## Alveolin domain containing intermediate filament IMC4 (TGGT1_231630) in Toxoplasma gondii [A0A125YPY9]

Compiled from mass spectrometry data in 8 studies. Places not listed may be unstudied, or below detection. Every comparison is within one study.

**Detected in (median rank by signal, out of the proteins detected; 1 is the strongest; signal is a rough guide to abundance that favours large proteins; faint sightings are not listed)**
tachyzoites [#43 of 4400 (3 studies, 43 to 460)]
cultured cells [#72 of 2600 (1 study)]

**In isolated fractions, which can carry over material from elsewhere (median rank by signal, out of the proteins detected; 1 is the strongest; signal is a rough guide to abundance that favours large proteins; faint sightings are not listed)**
tachyzoites, cytoskeleton [#20 of 980 (1 study)]

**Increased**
Toxoplasma gondii infection vs uninfected — cultured human cells — quantified only in infected (n=6)

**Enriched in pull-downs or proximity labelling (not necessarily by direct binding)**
CGP-TurboID biotinylation vs parental strain without TurboID — streptavidin pull-downs from Toxoplasma gondii RH tachyzoites grown in human fibroblasts — 82× (n=3)
FRM1-TurboID biotinylation vs parental strain without TurboID — streptavidin pull-downs from Toxoplasma gondii RH tachyzoites grown in human fibroblasts — 160× (n=3)
TgTEP-TurboID vs wild type, 30 min biotin — streptavidin pull-downs of biotinylated proteins from Toxoplasma gondii RH tachyzoites — 38× (n=3)